## Kinesin-1 heavy chain (Kif5b), Rattus norvegicus [Q2PQA9]

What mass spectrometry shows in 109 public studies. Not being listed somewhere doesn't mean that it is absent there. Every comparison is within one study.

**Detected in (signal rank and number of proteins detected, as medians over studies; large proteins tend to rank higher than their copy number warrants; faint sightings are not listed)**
neurointermediate lobe of pituitary; #110 of 7400 (2 studies, 89 to 120)
oligodendrocyte precursor cells; #110 of 3400 (1 study)
cardiac fibroblasts; #150 of 2800 (1 study)
cardiomyocyte-neuron co-culture; #140 of 2500 (1 study)
Sertoli cells; #210 of 4400 (1 study)
INS-1 cells; #250 of 5000 (1 study)
INS-1 832/13 cells; #200 of 3200 (1 study)
INS-1E cells; #300 of 6300 (2 studies, 130 to 460)
primitive heart tube; #420 of 7100 (1 study)
cardiomyocytes; #300 of 3500 (4 studies, 160 to 540)
lateral septum; #330 of 3800 (1 study)
left atrium; #410 of 5600 (1 study)
left ventricle; #420 of 5400 (1 study)
right atrium; #440 of 5700 (1 study)
R28 cells; #430 of 4200 (1 study)
heart primordium; #570 of 7200 (1 study)
astrocytes; #430 of 3700 (1 study)
heart ventricle; #340 of 2100 (1 study)
C6 cells; #270 of 1300 (1 study)
spermatocytes; #550 of 4300 (1 study)
right ventricle; #480 of 3200 (2 studies, 480 to 490)
blood; #320 of 1400 (1 study)
heart left ventricle; #520 of 3300 (4 studies, 240 to 1000)
cultured neuronal cells; #820 of 6300 (1 study)
PC12 cells; #630 of 3600 (3 studies, 210 to 1300)
thymus; #660 of 3800 (1 study)
cerebellar white matter; #750 of 4900 (1 study)
spinal cord; #810 of 5500 (4 studies, 550 to 940)
trigeminal ganglion; #760 of 4800 (1 study)
cerebellum molecular layer; #840 of 5100 (1 study)
spermatids; #770 of 4200 (1 study)
heart; #580 of 2100 (13 studies, middle half 390 to 710)
lung; #990 of 5100 (3 studies, 660 to 1300)
cochlea; #650 of 2000 (1 study)
glomerulus; #1100 of 6200 (1 study)
submandibular gland; #1000 of 4700 (1 study)
retina; #390 of 690 (1 study)
spinal dorsal horn; #610 of 1700 (1 study)
NR8383 cells; #900 of 3700 (2 studies, 590 to 1200)
prostate; #960 of 3900 (1 study)
spleen; #800 of 2600 (1 study)
bone marrow mesenchymal stromal cells; #1300 of 7300 (1 study)
cortical neurons; #910 of 3300 (2 studies, 610 to 1200)
NR8383 macrophages; #580 of 1300 (1 study)
kidney tubules; #1300 of 5900 (1 study)
cerebral cortex; #1000 of 3900 (1 study)
colon; #730 of 1800 (1 study)
kidney; #1200 of 4000 (6 studies, 850 to 1500)
brain; #1000 of 3200 (9 studies, middle half 720 to 1100)
testis; #1000 of 3000 (4 studies, 860 to 1500)
nucleus accumbens; #1500 of 5900 (2 studies, 840 to 2100)
medial prefrontal cortex; #1300 of 4500 (1 study)
hippocampus; #1300 of 4400 (9 studies, middle half 1100 to 2100)
medial amygdala; #1400 of 4500 (1 study)
skeletal muscle; #1100 of 2600 (2 studies, 750 to 1400)
cerebrospinal fluid; #680 of 990 (1 study)
bronchoalveolar lavage fluid; #730 of 1100 (1 study)
muscle; #870 of 1400 (1 study)
ovary; #1100 of 2300 (1 study)
plantaris muscle; #780 of 1100 (1 study)
frontal cortex; #1800 of 5800 (2 studies, 1300 to 2400)
neocortex; #1500 of 3300 (1 study)
liver; #1500 of 3400 (11 studies, middle half 1200 to 1700)
urine; #1200 of 1900 (1 study)
atrial cardiomyocytes; #1900 of 4400 (1 study)
RCS cells; #1800 of 3400 (1 study)

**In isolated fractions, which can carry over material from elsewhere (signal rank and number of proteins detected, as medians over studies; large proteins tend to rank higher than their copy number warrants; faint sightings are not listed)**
INS-1E cells, cytoplasm; #160 of 6800 (1 study)
L6 myoblasts, membranes; #200 of 6200 (1 study)
right ventricle, mitochondria; #210 of 2500 (1 study)
cultured neurons, membranes; #320 of 2300 (1 study)
PC12 cells, culture medium; #270 of 1600 (2 studies, 240 to 310)
spermatids, manchette; #360 of 1700 (1 study)
INS-1E cells, nucleus; #1100 of 9300 (1 study)
hippocampus, synaptoneurosomes; #790 of 3800 (1 study)
frontal cortex, synaptosomes; #1500 of 6700 (1 study)
INS-1E cells, membranes; #2100 of 9300 (1 study)

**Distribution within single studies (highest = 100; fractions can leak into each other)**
heart 100, lung 74, kidney 65, testis 59, down to liver 24
fractions of INS-1E cells: cytoplasm 100, whole 25, nucleus 14, membranes 4

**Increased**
3 days of differentiation vs undifferentiated myoblasts [membrane-enriched fraction of rat L6 myoblast cell line differentiated into myotubes]: 1.6-fold (n=3)
7-day myotubes vs undifferentiated myoblasts [membrane-enriched fraction of rat L6 myoblast cell line differentiated into myotubes]: 1.7-fold (n=3)

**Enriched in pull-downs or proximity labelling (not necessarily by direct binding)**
AKAP2 immunoprecipitation vs control IgG [anti-AKAP2 immunoprecipitations from primary rat cardiac fibroblasts]: 2.9-fold (n=3)
biotinylated (+H2O2) vs non-activated (-H2O2) Cavβ2b-APEX2 pull-down [streptavidin pull-downs from adult rat cardiomyocytes expressing Cavβ2b-V5-APEX2, treated with biotin-phenol]: quantified only in with H2O2 (n=3)
wild-type 14-3-3 pull-down vs K49E mutant 14-3-3 pull-down, both with vehicle [GST-14-3-3 epsilon pull-downs from cortical neuron lysate of embryonic rats]: 9.3-fold (n=3)

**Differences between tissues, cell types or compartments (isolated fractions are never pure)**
brain vs liver [Rattus norvegicus]: 2.2-fold higher (n=3)
cytoplasm vs total lysate [Rattus norvegicus INS-1E cells]: 2.8-fold higher (n=3)
membrane fraction vs total lysate [Rattus norvegicus INS-1E cells]: 7.1-fold lower (n=3)
nucleus vs total lysate [Rattus norvegicus INS-1E cells]: 1.8-fold lower (n=3)
liver vs brain [Rattus norvegicus]: 2.2-fold lower (n=8, technical repeats)
skeletal muscle vs liver, both fresh frozen [Rattus norvegicus]: 1.8-fold higher (n=4)
testis vs liver, both fresh frozen [Rattus norvegicus]: 2.3-fold higher (n=4)
testis vs liver [Rattus norvegicus]: 2-fold higher (n=3)

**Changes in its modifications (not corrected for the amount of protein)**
S412 phosphorylation (Q2PQA9): aripiprazole vs untreated [differentiated rat L6 myotubes]: 2.2-fold higher (n=4)
S933 phosphorylation (Q2PQA9): myocardial hypertrophy and fibrosis model vs control [rat cardiac cells in an in vitro model of myocardial hypertrophy and fibrosis]: 1.6-fold higher (n=3)
S945 phosphorylation (Q2PQA9): DNP vs untreated [differentiated rat L6 myotubes]: 7.9-fold higher (n=4)
S945 phosphorylation (Q2PQA9): aripiprazole vs untreated [differentiated rat L6 myotubes]: 3.4-fold higher (n=4)
S945 phosphorylation (Q2PQA9): AICAR and A-769662 vs untreated [differentiated rat L6 myotubes]: 2-fold higher (n=3)
S945 phosphorylation (Q2PQA9): TPA vs untreated [differentiated rat L6 myotubes]: 2.8-fold higher (n=3)
S945 phosphorylation (Q2PQA9): hyperosmotic stress vs untreated [differentiated rat L6 myotubes]: 2.4-fold higher (n=3)